Title: LEA17 Late embryogenesis abundant protein 17, Oryza sativa

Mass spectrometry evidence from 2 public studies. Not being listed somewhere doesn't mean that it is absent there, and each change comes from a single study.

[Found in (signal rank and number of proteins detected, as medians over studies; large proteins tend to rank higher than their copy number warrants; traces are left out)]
• seed [#130 of 6000 (1 study)]

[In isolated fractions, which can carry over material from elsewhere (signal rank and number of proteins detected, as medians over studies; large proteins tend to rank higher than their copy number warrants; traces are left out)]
• mature grain, starch granules [#350 of 1200 (1 study)]

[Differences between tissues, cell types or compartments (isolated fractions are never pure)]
• seed vs leaf, in Oryza sativa: 230-fold higher (n=3)